== rpsO (Small ribosomal subunit protein uS15) in Zymomonas mobilis [Q5NQ31] ==

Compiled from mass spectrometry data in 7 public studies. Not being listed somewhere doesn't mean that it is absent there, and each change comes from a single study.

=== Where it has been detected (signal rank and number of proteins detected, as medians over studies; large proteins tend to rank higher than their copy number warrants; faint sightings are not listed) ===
* cultured cells: #220 of 1500 (7 studies, 58 to 860)

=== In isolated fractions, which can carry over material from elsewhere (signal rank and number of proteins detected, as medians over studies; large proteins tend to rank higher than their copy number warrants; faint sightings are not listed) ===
* cultured cells, culture medium: #180 of 1200 (1 study)

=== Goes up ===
* 100% hydrolysate vs minimal medium [Zymomonas mobilis ZM4 cultures grown anaerobically]: 1.6x (n=3)

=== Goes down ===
* cellobiose-adapted growth vs glucose growth [cell pellets of Zymomonas mobilis ZM4 expressing Caulobacter crescentus glycosyl hydrolase GH3]: 2.2x (n=3)
* sucrose-adapted growth vs glucose growth [cell pellets of Zymomonas mobilis ZM4 expressing Caulobacter crescentus glycosyl hydrolase GH3]: 1.8x (n=3)
* cellobiose-adapted growth vs glucose growth [extracellular fraction (culture supernatant) of Zymomonas mobilis ZM4 expressing Caulobacter crescentus glycosyl hydrolase GH3]: 2x (n=3)
* 0.1 M isobutanol vs untreated minimal medium [Zymomonas mobilis ZM4 cultures grown anaerobically]: 1.6x (n=4)